# CL 16:1_18:1_16:1_18:2

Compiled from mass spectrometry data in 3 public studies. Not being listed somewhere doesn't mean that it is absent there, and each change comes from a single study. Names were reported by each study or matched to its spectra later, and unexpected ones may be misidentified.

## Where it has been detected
* A549 cells (Homo sapiens): 1 study
* A549 cells (Homo sapiens with Rickettsia parkeri): 1 study
* MIA PaCa-2 cells (Homo sapiens): 1 study
* liver (Mus musculus): 1 study
* liver tumor (Mus musculus): 1 study

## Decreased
* gemcitabine-resistant vs control [human MiaPaCa2 pancreatic cancer cells]: 1.5x (n=3)